## SKI7 Superkiller protein 7 in Saccharomyces cerevisiae

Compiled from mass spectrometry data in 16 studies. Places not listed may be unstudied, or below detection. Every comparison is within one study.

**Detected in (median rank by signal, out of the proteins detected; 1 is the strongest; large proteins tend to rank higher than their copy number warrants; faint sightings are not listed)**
- cultured cells | #2300 of 3700 (13 studies, middle half 1800 to 2600)

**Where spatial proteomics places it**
- cytosol | yeast cells

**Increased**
- chromatin fraction of alpha-factor G1-arrested Saccharomyces cerevisiae cells; Zeocin vs untreated, in wild-type cells: 1.3-fold (n=3)
- whole-cell homogenate of Saccharomyces cerevisiae (strain SSY122) cells grown in SCD medium; 8 mM DTT (2 h) vs untreated: 2.6-fold (n=3)

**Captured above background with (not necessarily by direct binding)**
- anti-HA pull-downs from Saccharomyces cerevisiae cell lysates; HA-PUB1 WT pull-down vs background control pull-down: 14-fold (n=5)
- anti-HA pull-downs from Saccharomyces cerevisiae cell lysates; HA-PUB1 mutant N pull-down vs background control pull-down: 2.2-fold (n=5)

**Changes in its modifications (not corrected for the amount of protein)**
- S88 and/or S90 phosphorylation (Q08491): Saccharomyces cerevisiae cells grown in SD medium; 8 days of starvation vs exponential growth, both untreated: quantified only in day 8 untreated (n=3)
- S88 and/or S90 phosphorylation (Q08491): Saccharomyces cerevisiae cells grown in SD medium; heat shock vs exponential growth, both untreated: quantified only in heat shock untreated (n=3)